## Proteins in human blood plasma treated with 1 U lipase

Human blood plasma was digested for proteomics after incubation with lipase, part of a test of enzyme amounts. Lipase hydrolyses ester bonds in triglycerides and other lipids. The aim was to loosen lipid-rich particles and membranes so that membrane proteins, which are usually under-represented in plasma proteomics, become easier to extract.

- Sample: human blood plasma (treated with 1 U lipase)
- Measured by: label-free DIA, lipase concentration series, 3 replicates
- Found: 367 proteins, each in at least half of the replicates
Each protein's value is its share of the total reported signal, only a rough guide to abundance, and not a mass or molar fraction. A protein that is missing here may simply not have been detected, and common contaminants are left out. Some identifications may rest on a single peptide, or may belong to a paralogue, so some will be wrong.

Albumin (ALB) [P02768]: 18%; Immunoglobulin heavy constant gamma 1 (IGHG1) [P01857]: 8.5%; Immunoglobulin lambda constant 7 (IGLC7) [A0M8Q6]: 7.1%; Immunoglobulin kappa constant (IGKC) [P01834]: 4.9%; Serotransferrin (TF) [P02787]: 3.3%; Fibrinogen gamma chain (FGG) [P02679]: 2.8%; Immunoglobulin heavy constant gamma 3 (IGHG3) [P01860]: 2.6%; Alpha-2-macroglobulin (A2M) [P01023]: 2.5%; Haptoglobin (HP) [P00738]: 2.4%; Immunoglobulin heavy constant gamma 2 (IGHG2) [P01859]: 2.1%; Complement C3 (C3) [P01024]: 2%; Alpha-1-antitrypsin (SERPINA1) [P01009]: 2%; Hemopexin (HPX) [P02790]: 1.9%; Immunoglobulin heavy constant alpha 1 (IGHA1) [P01876]: 1.8%; Probable non-functional immunoglobulin kappa variable 3-7 (IGKV3-7) [A0A075B6H7]: 1.7%; Fibrinogen beta chain (FGB) [P02675]: 1.6%; Fibrinogen alpha chain (FGA) [P02671]: 1.5%; Immunoglobulin kappa variable 3D-11 (IGKV3D-11/IGKV3-11) [A0A0A0MRZ8]: 1.4%; Immunoglobulin kappa variable 3-20 (IGKV3-20) [P01619]: 1.4%; Immunoglobulin heavy constant gamma 4 (IGHG4) [P01861]: 1.2%; Immunoglobulin heavy constant mu (IGHM) [P01871]: 1%; Immunoglobulin heavy variable 3-11 (IGHV3-11) [P01762]: 0.75%; Immunoglobulin heavy variable 3/OR16-9 (non-functional) (IGHV3OR16-9) [A0A0B4J2B5]: 0.71%; Vitamin D-binding protein (GC) [P02774]: 0.65%; Immunoglobulin heavy variable 4-39 (IGHV4-39) [P01824]: 0.65%; Immunoglobulin lambda variable 3-21 (IGLV3-21) [P80748]: 0.65%.
Complement C4-A (C4A) [P0C0L4]: 0.62%; Alpha-1-antichymotrypsin (SERPINA3) [P01011]: 0.59%; Transthyretin (TTR) [P02766]: 0.53%; Ceruloplasmin (CP) [P00450]: 0.53%; Immunoglobulin heavy variable 3/OR16-12 (non-functional) (IGHV3OR16-12) [A0A075B7B8]: 0.53%; Inter-alpha-trypsin inhibitor heavy chain H2 (ITIH2) [P19823]: 0.52%; Vitronectin (VTN) [P04004]: 0.51%; Beta-2-glycoprotein 1 (APOH) [P02749]: 0.51%; Apolipoprotein A-I (APOA1) [P02647]: 0.49%; Antithrombin-III (SERPINC1) [P01008]: 0.49%; Kininogen-1 (KNG1) [P01042]: 0.49%; Immunoglobulin lambda variable 1-47 (IGLV1-47) [P01700]: 0.47%; Inter-alpha-trypsin inhibitor heavy chain H4 (ITIH4) [Q14624]: 0.46%; Plasma protease C1 inhibitor (SERPING1) [P05155]: 0.46%; Haptoglobin-related protein (HPR) [P00739]: 0.45%; Prothrombin (F2) [P00734]: 0.43%; Alpha-1B-glycoprotein (A1BG) [P04217]: 0.4%; Alpha-1-acid glycoprotein 1 (ORM1) [P02763]: 0.4%; Plasminogen (PLG) [P00747]: 0.4%; Apolipoprotein B-100 (APOB) [P04114]: 0.38%; Immunoglobulin kappa variable 4-1 (IGKV4-1) [P06312]: 0.37%; Histidine-rich glycoprotein (HRG) [P04196]: 0.36%; Immunoglobulin lambda-like polypeptide 5 (IGLL5) [B9A064]: 0.34%; Clusterin (CLU) [P10909]: 0.32%; Chymotrypsin-C (CTRC) [Q99895]: 0.32%; Retinol-binding protein 4 (RBP4) [P02753]: 0.31%.
Immunoglobulin heavy variable 3-7 (IGHV3-7) [P01780]: 0.3%; Complement factor H (CFH) [P08603]: 0.3%; Alpha-2-HS-glycoprotein (AHSG) [P02765]: 0.3%; Inter-alpha-trypsin inhibitor heavy chain H1 (ITIH1) [P19827]: 0.29%; Apolipoprotein D (APOD) [P05090]: 0.24%; Immunoglobulin kappa variable 2D-29 (IGKV2D-29) [A0A075B6S2]: 0.24%; Immunoglobulin heavy variable 3-49 (IGHV3-49) [A0A0A0MS15]: 0.24%; Complement factor B (CFB) [P00751]: 0.23%; Serum amyloid P-component (APCS) [P02743]: 0.23%; C4b-binding protein alpha chain (C4BPA) [P04003]: 0.23%; Immunoglobulin heavy variable 5-51 (IGHV5-51) [A0A0C4DH38]: 0.22%; Immunoglobulin kappa variable 1D-33 (IGKV1D-33/IGKV1-33) [P01593]: 0.21%; Carboxypeptidase A1 (CPA1) [P15085]: 0.21%; Complement C1q subcomponent subunit C (C1QC) [P02747]: 0.21%; Angiotensinogen (AGT) [P01019]: 0.19%; Alpha-1-acid glycoprotein 2 (ORM2) [P19652]: 0.18%; Immunoglobulin heavy constant alpha 2 (IGHA2) [P01877]: 0.17%; Heparin cofactor 2 (SERPIND1) [P05546]: 0.16%; Apolipoprotein A-II (APOA2) [P02652]: 0.14%; Serum paraoxonase/arylesterase 1 (PON1) [P27169]: 0.14%; Gelsolin (GSN) [P06396]: 0.14%; Immunoglobulin kappa variable 3D-20 (IGKV3D-20) [A0A0C4DH25]: 0.13%; Complement C4-B (C4B) [P0C0L5]: 0.13%; Protein AMBP (AMBP) [P02760]: 0.13%; Complement component C7 (C7) [P10643]: 0.13%; Complement component C9 (C9) [P02748]: 0.13%.
Immunoglobulin lambda variable 2-14 (IGLV2-14) [P01704]: 0.12%; Ig-like domain-containing protein (A0A0J9YY99): 0.12%; Alpha-amylase 2B (AMY2B) [P19961]: 0.12%; Fibronectin (FN1) [P02751]: 0.12%; Immunoglobulin heavy variable 3-64D (IGHV3-64D) [A0A0J9YX35]: 0.12%; Immunoglobulin kappa variable 1D-13 (IGKV1D-13/IGKV1-13) [A0A0B4J2D9]: 0.11%; Immunoglobulin kappa variable 3D-15 (IGKV3D-15) [A0A087WSY6]: 0.11%; Apolipoprotein C-I (APOC1) [P02654]: 0.11%; Alpha-2-antiplasmin (SERPINF2) [P08697]: 0.11%; Complement C1q subcomponent subunit B (C1QB) [P02746]: 0.1%; Complement factor I (CFI) [P05156]: 0.1%; Immunoglobulin heavy variable 4-28 (IGHV4-28) [A0A0C4DH34]: 0.1%; Immunoglobulin heavy constant delta (IGHD) [P01880]: 0.1%; Hemoglobin subunit alpha (HBA1) [P69905]: 0.1%; Afamin (AFM) [P43652]: 0.098%; N-acetylmuramoyl-L-alanine amidase (PGLYRP2) [Q96PD5]: 0.094%; Immunoglobulin heavy variable 3-15 (IGHV3-15) [A0A0B4J1V0]: 0.093%; Coagulation factor XII (F12) [P00748]: 0.09%; Immunoglobulin heavy variable 3-72 (IGHV3-72) [A0A0B4J1Y9]: 0.09%; Apolipoprotein E (APOE) [P02649]: 0.088%; Immunoglobulin heavy variable 2-70D (IGHV2-70D) [A0A0C4DH43]: 0.086%; Immunoglobulin kappa variable 1-6 (IGKV1-6) [A0A0C4DH72]: 0.085%; Hemoglobin subunit beta (HBB) [P68871]: 0.084%; Ig-like domain-containing protein (A0A0G2JRQ6): 0.081%; Complement C5 (C5) [P01031]: 0.079%; Corticosteroid-binding globulin (SERPINA6) [P08185]: 0.077%.
Lumican (LUM) [P51884]: 0.074%; Immunoglobulin heavy variable 1-46 (IGHV1-46) [P01743]: 0.074%; Zinc-alpha-2-glycoprotein (AZGP1) [P25311]: 0.073%; Immunoglobulin heavy variable 4-30-2 (IGHV4-30-2) [A0A087WSY4]: 0.072%; Serum paraoxonase/lactonase 3 (PON3) [Q15166]: 0.071%; Pancreatic lipase-related protein 2 (PNLIPRP2) [P54317]: 0.067%; Probable non-functional immunoglobulin heavy variable 3-38 (IGHV3-38) [A0A0C4DH36]: 0.066%; Complement C1r subcomponent-like protein (C1RL) [Q9NZP8]: 0.066%; Plasma kallikrein (KLKB1) [P03952]: 0.063%; Apolipoprotein L1 (APOL1) [O14791]: 0.062%; Immunoglobulin lambda variable 2-8 (IGLV2-8) [P01709]: 0.059%; Probable non-functional immunoglobulin kappa variable 2D-24 (IGKV2D-24/IGKV2-24) [A0A075B6R9]: 0.059%; CD5 antigen-like (CD5L) [O43866]: 0.057%; Complement component C6 (C6) [P13671]: 0.057%; Immunoglobulin kappa variable 1-5 (IGKV1-5) [P01602]: 0.056%; Pigment epithelium-derived factor (SERPINF1) [P36955]: 0.054%; Immunoglobulin kappa variable 1-27 (IGKV1-27) [A0A075B6S5]: 0.054%; Complement C1s subcomponent (C1S) [P09871]: 0.053%; Complement C1r subcomponent (C1R) [P00736]: 0.053%; Ig-like domain-containing protein (A0AAG2TVE0): 0.05%; Immunoglobulin heavy variable 3/OR16-13 (non-functional) (IGHV3OR16-13) [A0A075B7E8]: 0.048%; Vitamin K-dependent protein S (PROS1) [P07225]: 0.048%; Immunoglobulin lambda variable 1-40 (IGLV1-40) [P01703]: 0.046%; Immunoglobulin lambda variable 2-11 (IGLV2-11) [P01706]: 0.045%; Immunoglobulin lambda variable 7-46 (IGLV7-46) [A0A075B6I9]: 0.045%; Immunoglobulin heavy variable 1-2 (IGHV1-2) [P23083]: 0.045%.
Complement component C8 alpha chain (C8A) [P07357]: 0.045%; Ficolin-3 (FCN3) [O75636]: 0.044%; Complement C2 (C2) [P06681]: 0.044%; Complement component C8 gamma chain (C8G) [P07360]: 0.044%; Probable non-functional immunoglobulin heavy variable 3-38-3 (IGHV3-38-3) [P0DTE1]: 0.043%; Carboxypeptidase B (CPB1) [P15086]: 0.043%; Chymotrypsin-like elastase family member 1 (CELA1) [Q9UNI1]: 0.04%; Glutathione peroxidase 3 (GPX3) [P22352]: 0.039%; Leucine-rich alpha-2-glycoprotein (LRG1) [P02750]: 0.038%; Carboxypeptidase N subunit 2 (CPN2) [P22792]: 0.037%; Complement C1q subcomponent subunit A (C1QA) [P02745]: 0.037%; Immunoglobulin lambda variable 5-45 (IGLV5-45) [A0A087WSX0]: 0.036%; Apolipoprotein A-IV (APOA4) [P06727]: 0.036%; Tetranectin (CLEC3B) [P05452]: 0.035%; Ig-like domain-containing protein (A0AAG2SXZ4): 0.035%; Immunoglobulin heavy variable 6-1 (IGHV6-1) [A0A0B4J1U7]: 0.035%, found in 2 of 3; Immunoglobulin heavy variable 1-69 (IGHV1-69) [P01742]: 0.035%; Immunoglobulin heavy variable 5-10-1 (IGHV5-10-1) [A0A0J9YXX1]: 0.035%; Apolipoprotein C-III (APOC3) [P02656]: 0.034%; Immunoglobulin lambda variable 1-36 (IGLV1-36) [A0A0B4J1U3]: 0.033%; Immunoglobulin lambda variable 8-61 (IGLV8-61) [A0A075B6I0]: 0.033%; Apolipoprotein M (APOM) [O95445]: 0.032%; Immunoglobulin kappa variable 2-28 (IGKV2-28/IGKV2D-28) [A0A075B6P5]: 0.032%; Peroxiredoxin-4 (PRDX4) [Q13162]: 0.03%; Immunoglobulin heavy variable 4-4 (IGHV4-4) [A0A075B6R2]: 0.03%; Insulin-like growth factor-binding protein complex acid labile subunit (IGFALS) [P35858]: 0.029%.
Apolipoprotein(a) (LPA) [P08519]: 0.029%; Immunoglobulin heavy variable 2-26 (IGHV2-26) [A0A0B4J1V2]: 0.028%; Coagulation factor XIII B chain (F13B) [P05160]: 0.028%; Complement component C8 beta chain (C8B) [P07358]: 0.027%; Immunoglobulin kappa variable 1-39 (IGKV1-39/IGKV1D-39) [P01597]: 0.027%; Immunoglobulin kappa variable 1-8 (IGKV1-8) [A0A0C4DH67]: 0.025%; Immunoglobulin lambda-like polypeptide 1 (IGLL1) [P15814]: 0.025%; Immunoglobulin kappa variable 6-21 (IGKV6-21) [A0A0C4DH24]: 0.023%; Thyroxine-binding globulin (SERPINA7) [P05543]: 0.023%; Fibulin-1 (FBLN1) [P23142]: 0.023%; Coagulation factor X (F10) [P00742]: 0.022%; Immunoglobulin kappa variable 1-17 (IGKV1-17) [P01599]: 0.022%; Immunoglobulin heavy variable 4-34 (IGHV4-34) [P06331]: 0.022%; Inter-alpha-trypsin inhibitor heavy chain H3 (ITIH3) [Q06033]: 0.021%; Chymotrypsin-like elastase family member 3B (CELA3B) [P08861]: 0.021%; Immunoglobulin kappa variable 1-16 (IGKV1-16) [P04430]: 0.02%; Immunoglobulin lambda variable 1-51 (IGLV1-51) [P01701]: 0.02%; Attractin (ATRN) [O75882]: 0.02%; Extracellular matrix protein 1 (ECM1) [Q16610]: 0.02%; Immunoglobulin heavy variable 1-3 (IGHV1-3) [A0A0C4DH29]: 0.02%; Lipopolysaccharide-binding protein (LBP) [P18428]: 0.018%; Immunoglobulin kappa variable 1D-16 (IGKV1D-16) [P01601]: 0.018%; C4b-binding protein beta chain (C4BPB) [P20851]: 0.018%; Immunoglobulin heavy variable 3-64 (IGHV3-64) [A0A075B6Q5]: 0.018%; Immunoglobulin heavy variable 1-18 (IGHV1-18) [A0A0C4DH31]: 0.017%; Galectin-3-binding protein (LGALS3BP) [Q08380]: 0.017%.
Factor VII-activating protease (HABP2) [Q14520]: 0.017%; Immunoglobulin kappa variable 1-12 (IGKV1-12/IGKV1D-12) [A0A0C4DH73]: 0.017%; Phosphatidylinositol-glycan-specific phospholipase D (GPLD1) [P80108]: 0.016%; Complement factor H-related protein 2 (CFHR2) [P36980]: 0.016%; Coagulation factor XIII A chain (F13A1) [P00488]: 0.016%; Laminin subunit gamma-1 (LAMC1) [P11047]: 0.015%; Immunoglobulin lambda variable 3-25 (IGLV3-25) [P01717]: 0.015%; Cystatin-C (CST3) [P01034]: 0.014%; Immunoglobulin lambda variable 3-27 (IGLV3-27) [P01718]: 0.014%; Carboxypeptidase N catalytic chain (CPN1) [P15169]: 0.014%; Immunoglobulin lambda variable 9-49 (IGLV9-49) [A0A0B4J1Y8]: 0.013%; Carboxypeptidase B2 (CPB2) [Q96IY4]: 0.012%; Immunoglobulin lambda variable 3-9 (IGLV3-9) [A0A075B6K5]: 0.012%; Platelet basic protein (PPBP) [P02775]: 0.012%; Transferrin receptor protein 1 (TFRC) [P02786]: 0.012%; Immunoglobulin lambda variable 2-18 (IGLV2-18) [A0A075B6J9]: 0.012%; Biotinidase (BTD) [P43251]: 0.012%; Coagulation factor IX (F9) [P00740]: 0.011%; Pregnancy zone protein (PZP) [P20742]: 0.011%, found in 2 of 3; Sex hormone-binding globulin (SHBG) [P04278]: 0.011%; Cholinesterase (BCHE) [P06276]: 0.01%; Immunoglobulin lambda variable 3-10 (IGLV3-10) [A0A075B6K4]: 0.01%, found in 2 of 3; Polyunsaturated fatty acid 5-lipoxygenase (ALOX5) [P09917]: 0.01%; Selenoprotein P (SELENOP) [P49908]: 0.01%; HCG2003024 (hCG_2003024) [A0AAG2TV02]: 0.0099%; Immunoglobulin kappa variable 2D-30 (IGKV2D-30) [A0A075B6S6]: 0.0098%.
Immunoglobulin heavy variable 1-24 (IGHV1-24) [A0A0C4DH33]: 0.0096%; Beta-Ala-His dipeptidase (CNDP1) [Q96KN2]: 0.0092%; Transforming growth factor-beta-induced protein ig-h3 (TGFBI) [Q15582]: 0.0084%; Hepatocyte growth factor activator serine protease (HGFAC) [Q04756]: 0.0083%; Complement factor D (CFD) [P00746]: 0.0082%; Monocyte differentiation antigen CD14 (CD14) [P08571]: 0.0082%; Fetuin-B (FETUB) [Q9UGM5]: 0.0079%; Coagulation factor V (F5) [P12259]: 0.0077%; Small ribosomal subunit protein uS8 (RPS15A) [P62244]: 0.0074%; Immunoglobulin J chain (JCHAIN) [P01591]: 0.0073%; EGF-containing fibulin-like extracellular matrix protein 1 (EFEMP1) [Q12805]: 0.0071%; Immunoglobulin kappa joining 4 (IGKJ4) [A0A0A0MT69]: 0.0069%; L-selectin (SELL) [P14151]: 0.0068%; Coagulation factor XI (F11) [P03951]: 0.0067%; Serum amyloid A-4 protein (SAA4) [P35542]: 0.0067%; Insulin-like growth factor-binding protein 3 (IGFBP3) [P17936]: 0.0066%; ADP-ribosylation factor 4 (ARF4) [P18085]: 0.0065%; Immunoglobulin heavy variable 3-73 (IGHV3-73) [A0A0B4J1V6]: 0.0064%; Immunoglobulin kappa variable 1D-8 (IGKV1D-8) [A0A087WSZ0]: 0.0062%; Complement factor H-related protein 1 (CFHR1) [Q03591]: 0.0062%; Peptidase inhibitor 16 (PI16) [Q6UXB8]: 0.0061%; Kallistatin (SERPINA4) [P29622]: 0.0061%; Beta-2-microglobulin (B2M) [P61769]: 0.006%; Hepatocyte growth factor-like protein (MST1) [P26927]: 0.006%; von Willebrand factor (VWF) [P04275]: 0.0059%; Immunoglobulin heavy variable 1-8 (IGHV1-8) [P0DP01]: 0.0058%.
Cartilage acidic protein 1 (CRTAC1) [Q9NQ79]: 0.0058%; Proteoglycan 4 (PRG4) [Q92954]: 0.0058%; Phosphatidylcholine-sterol acyltransferase (LCAT) [P04180]: 0.0056%; Actin, cytoplasmic 1 (ACTB/ACTG1) [P60709]: 0.0055%; Immunoglobulin kappa variable 2-40 (IGKV2-40/IGKV2D-40) [A0A087WW87]: 0.0055%; Lysozyme C (LYZ) [P61626]: 0.0052%; C-reactive protein (CRP) [P02741]: 0.005%, found in 2 of 3; Immunoglobulin heavy variable 3-13 (IGHV3-13) [P01766]: 0.005%; Protein Z-dependent protease inhibitor (SERPINA10) [Q9UK55]: 0.0048%; Immunoglobulin heavy variable 3-43 (IGHV3-43) [A0A0B4J1X8]: 0.0047%; Immunoglobulin heavy variable 3/OR16-10 (non-functional) (IGHV3OR16-10) [A0A075B7F0]: 0.0047%; Immunoglobulin lambda variable 6-57 (IGLV6-57) [P01721]: 0.0047%; Vitamin K-dependent protein C (PROC) [P04070]: 0.0046%; Cholesteryl ester transfer protein (CETP) [P11597]: 0.0046%; CD44 antigen (CD44) [P16070]: 0.0046%; Mannan-binding lectin serine protease 1 (MASP1) [P48740]: 0.0046%; Cartilage oligomeric matrix protein (COMP) [P49747]: 0.0046%; Probable non-functional immunoglobulin heavy variable 3-35 (IGHV3-35) [A0A0C4DH35]: 0.0045%; Phospholipid transfer protein (PLTP) [P55058]: 0.0045%; Apolipoprotein C-II (APOC2) [P02655]: 0.0043%; Immunoglobulin heavy variable 2-5 (IGHV2-5) [P01817]: 0.0042%; Prostaglandin-H2 D-isomerase (PTGDS) [P41222]: 0.0042%; IgGFc-binding protein (FCGBP) [Q9Y6R7]: 0.0041%; Immunoglobulin kappa variable 1D-43 (IGKV1D-43) [A0A0B4J1Z2]: 0.004%; Vasorin (VASN) [Q6EMK4]: 0.0038%; Mannan-binding lectin serine protease 2 (MASP2) [O00187]: 0.0038%.
Apolipoprotein C-IV (APOC4) [P55056]: 0.0038%; Vitamin K-dependent protein Z (PROZ) [P22891]: 0.0037%; Thioredoxin-dependent peroxide reductase, mitochondrial (PRDX3) [P30048]: 0.0036%; Lymphatic vessel endothelial hyaluronic acid receptor 1 (LYVE1) [Q9Y5Y7]: 0.0035%; Sulfhydryl oxidase 1 (QSOX1) [O00391]: 0.0035%; Complement factor H-related protein 4 (CFHR4) [Q92496]: 0.0035%; Elongation factor 1-alpha 1 (EEF1A1/EEF1A1P5) [P68104]: 0.0034%; Polymeric immunoglobulin receptor (PIGR) [P01833]: 0.0034%; Immunoglobulin lambda variable 3-1 (IGLV3-1) [P01715]: 0.0034%; Mannose-binding protein C (MBL2) [P11226]: 0.0033%; Dopamine beta-hydroxylase (DBH) [P09172]: 0.0033%; Alpha-enolase (ENO1) [P06733]: 0.0032%; Probable non-functional immunoglobulinn kappa variable 1-37 (IGKV1-37/IGKV1D-37) [A0A075B6S9]: 0.0031%; Aminopeptidase N (ANPEP) [P15144]: 0.0031%; Cathelicidin antimicrobial peptide (CAMP) [P49913]: 0.0031%; Prenylcysteine oxidase 1 (PCYOX1) [Q9UHG3]: 0.003%; Ficolin-2 (FCN2) [Q15485]: 0.003%; Serpin B6 (SERPINB6) [P35237]: 0.003%; Immunoglobulin kappa variable 2-30 (IGKV2-30) [P06310]: 0.0029%; Basement membrane-specific heparan sulfate proteoglycan core protein (HSPG2) [P98160]: 0.0029%; Low affinity immunoglobulin gamma Fc region receptor III-A (FCGR3A) [P08637]: 0.0027%; Methylthioribulose-1-phosphate dehydratase (APIP) [Q96GX9]: 0.0026%; ADP/ATP translocase 2 (SLC25A5) [P05141]: 0.0026%; Complement factor H-related protein 5 (CFHR5) [Q9BXR6]: 0.0025%; Plexin domain-containing protein 2 (PLXDC2) [Q6UX71]: 0.0025%; Immunoglobulin lambda constant 2 (IGLC2/IGLC3) [P0DOY2]: 0.0023%.
Immunoglobulin lambda variable 3-19 (IGLV3-19) [P01714]: 0.0023%; Immunoglobulin heavy variable 1-58 (IGHV1-58) [A0A0C4DH39]: 0.0023%, found in 2 of 3; Plastin-2 (LCP1) [P13796]: 0.0022%; Platelet factor 4 (PF4) [P02776]: 0.002%, found in 2 of 3; ADP/ATP translocase 3 (SLC25A6) [P12236]: 0.002%; Endoplasmin (HSP90B1) [P14625]: 0.002%; Immunoglobulin heavy variable 4-38-2 (IGHV4-38-2) [P0DP08]: 0.0019%, found in 2 of 3; Coagulation factor VII (F7) [P08709]: 0.0019%; Hemoglobin subunit delta (HBD) [P02042]: 0.0019%, found in 2 of 3; Extracellular superoxide dismutase [Cu-Zn] (SOD3) [P08294]: 0.0019%; Xaa-Pro dipeptidase (PEPD) [P12955]: 0.0018%; Endoplasmic reticulum chaperone BiP (HSPA5) [P11021]: 0.0018%; Tenascin-X (TNXB) [P22105]: 0.0018%; Platelet glycoprotein Ib alpha chain (GP1BA) [P07359]: 0.0017%, found in 2 of 3; Insulin-like growth factor 2 (IGF2) [P01344]: 0.0017%; Interleukin-1 receptor accessory protein (IL1RAP) [Q9NPH3]: 0.0016%; Immunoglobulin heavy variable 1-45 (IGHV1-45) [A0A0A0MS14]: 0.0016%; L-lactate dehydrogenase B chain (LDHB) [P07195]: 0.0016%; Serpin I2 (SERPINI2/SERPINB1/SERPINB8/…) [O75830]: 0.0016%; Inositol-3-phosphate synthase 1 (ISYNA1) [Q9NPH2]: 0.0015%; Bile salt-activated lipase (CEL) [P19835]: 0.0015%; Gamma-glutamyl hydrolase (GGH) [Q92820]: 0.0015%; Lysosome-associated membrane glycoprotein 2 (LAMP2) [P13473]: 0.0015%; Palmitoyl-protein thioesterase 1 (PPT1) [P50897]: 0.0014%; Large ribosomal subunit protein uL2 (RPL8) [P62917]: 0.0014%; Adipocyte plasma membrane-associated protein (APMAP) [Q9HDC9]: 0.0014%.
Cadherin-5 (CDH5) [P33151]: 0.0013%; Pantetheinase (VNN1) [O95497]: 0.0013%, found in 2 of 3; Tubulin alpha-1B chain (TUBA1B/TUBA1A) [P68363]: 0.0012%, found in 2 of 3; Glycerol-3-phosphate dehydrogenase 1-like protein (GPD1L) [Q8N335]: 0.0012%; Probable maltase-glucoamylase 2 (MGAM2) [Q2M2H8]: 0.0012%, found in 2 of 3; Platelet-activating factor acetylhydrolase (PLA2G7) [Q13093]: 0.0012%, found in 2 of 3; Procollagen C-endopeptidase enhancer 1 (PCOLCE) [Q15113]: 0.0012%; Maltase-glucoamylase (MGAM) [O43451]: 0.0011%, found in 2 of 3; Immunoglobulin heavy joining 2 (IGHJ2) [A0A0J9YWN2]: 0.0011%; Endothelial protein C receptor (PROCR) [Q9UNN8]: 0.0011%; Immunoglobulin heavy constant epsilon (IGHE) [P01854]: 0.0011%, found in 2 of 3; ADP-ribosyl cyclase/cyclic ADP-ribose hydrolase 2 (BST1) [Q10588]: 0.001%, found in 2 of 3; Dipeptidyl peptidase 4 (DPP4) [P27487]: 0.001%, found in 2 of 3; Inhibin beta C chain (INHBC) [P55103]: 0.001%; Collagen alpha-1(XVIII) chain (COL18A1) [P39060]: 0.00098%; Fibrillin-1 (FBN1) [P35555]: 0.00098%; Immunoglobulin lambda variable 4-69 (IGLV4-69) [A0A075B6H9]: 0.00097%, found in 2 of 3; A disintegrin and metalloproteinase with thrombospondin motifs 13 (ADAMTS13) [Q76LX8]: 0.00095%; Immunoglobulin kappa variable 6D-21 (IGKV6D-21) [A0A0A0MT36]: 0.00094%, found in 2 of 3; Tubulin beta chain (TUBB) [P07437]: 0.00094%, found in 2 of 3; Large ribosomal subunit protein uL16 (RPL10/RPL10L) [P27635]: 0.00093%; ADP-ribosylation factor-like protein 1 (ARL1) [P40616]: 0.00091%; Glutathione reductase, mitochondrial (GSR) [P00390]: 0.0009%; Eukaryotic translation initiation factor 5A-1 (EIF5A/EIF5AL1/EIF5A2) [P63241]: 0.00086%; Immunoglobulin heavy variable 1/OR15-9 (non-functional) (IGHV1OR15-9) [A0A0B4J2B8]: 0.00084%; Large ribosomal subunit protein eL6 (RPL6) [Q02878]: 0.00083%.
Dipeptidyl peptidase 1 (CTSC) [P53634]: 0.00076%; Neural cell adhesion molecule L1-like protein (CHL1) [O00533]: 0.00076%; Chymotrypsin-like protease CTRL-1 (CTRL) [P40313]: 0.00075%; Ezrin (EZR/MSN/RDX) [P15311]: 0.00075%, found in 2 of 3; Neural cell adhesion molecule 1 (NCAM1) [P13591]: 0.00073%, found in 2 of 3; Noelin (OLFM1) [Q99784]: 0.0007%, found in 2 of 3; Immunoglobulin heavy variable 3-20 (IGHV3-20) [A0A0C4DH32]: 0.00069%, found in 2 of 3; Tissue alpha-L-fucosidase (FUCA1) [P04066]: 0.00069%, found in 2 of 3; SPARC-like protein 1 (SPARCL1) [Q14515]: 0.00068%, found in 2 of 3; Vascular cell adhesion protein 1 (VCAM1) [P19320]: 0.00066%; Secreted phosphoprotein 24 (SPP2) [Q13103]: 0.00063%, found in 2 of 3; Scavenger receptor cysteine-rich type 1 protein M130 (CD163) [Q86VB7]: 0.00058%, found in 2 of 3; Collagen alpha-3(VI) chain (COL6A3) [P12111]: 0.00049%, found in 2 of 3; Phosphoserine aminotransferase (PSAT1) [Q9Y617]: 0.00047%, found in 2 of 3; Pulmonary surfactant-associated protein B (SFTPB) [P07988]: 0.00046%, found in 2 of 3; Neuropilin-1 (NRP1) [O14786]: 0.00045%; Plasma serine protease inhibitor (SERPINA5) [P05154]: 0.00038%; ICOS ligand (ICOSLG) [O75144]: 0.00036%; HLA class I histocompatibility antigen, A alpha chain (HLA-A) [P04439]: 0.00035%, found in 2 of 3; Mannosyl-oligosaccharide 1,2-alpha-mannosidase IA (MAN1A1) [P33908]: 0.00035%, found in 2 of 3; Receptor-type tyrosine-protein phosphatase gamma (PTPRG) [P23470]: 0.00035%, found in 2 of 3; Insulin-like growth factor-binding protein 2 (IGFBP2) [P18065]: 0.00032%, found in 2 of 3; Chymotrypsinogen B (CTRB1) [P17538]: 0.00028%, found in 2 of 3; Coatomer subunit beta (COPB1) [P53618]: 0.00027%, found in 2 of 3; Ras-related protein Rab-2A (RAB2A/RAB2B) [P61019]: 0.00017%, found in 2 of 3; Cell surface glycoprotein MUC18 (MCAM) [P43121]: 0.00015%.
Immunoglobulin lambda variable 5-37 (IGLV5-37) [A0A075B6J1]: 0.00013%, found in 2 of 3; Angiopoietin-related protein 6 (ANGPTL6) [Q8NI99]: 0.00012%, found in 2 of 3; Phospholipid scramblase 1 (PLSCR1) [O15162]: 0.00008%.

Albumin and immunoglobulin chains dominate, followed by transferrin, fibrinogen, haptoglobin and alpha-2-macroglobulin, which is the expected profile of undepleted plasma. Apolipoproteins A-I and B-100 are present at moderate levels. Values are shares of total protein intensity in the sample, not absolute amounts.